# Lamin B2 (LMNB2), Macaca fascicularis

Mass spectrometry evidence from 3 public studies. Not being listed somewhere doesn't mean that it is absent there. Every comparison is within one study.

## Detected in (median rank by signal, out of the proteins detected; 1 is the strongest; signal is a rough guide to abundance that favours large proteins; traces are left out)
cerebral cortex — #580 of 5300 (1 study)
spinal cord — #640 of 5200 (1 study)
liver — #1900 of 4300 (1 study)

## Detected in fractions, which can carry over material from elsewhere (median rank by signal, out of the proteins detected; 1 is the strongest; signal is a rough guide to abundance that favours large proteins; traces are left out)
cerebral cortex, synaptosomes — #2200 of 7900 (1 study)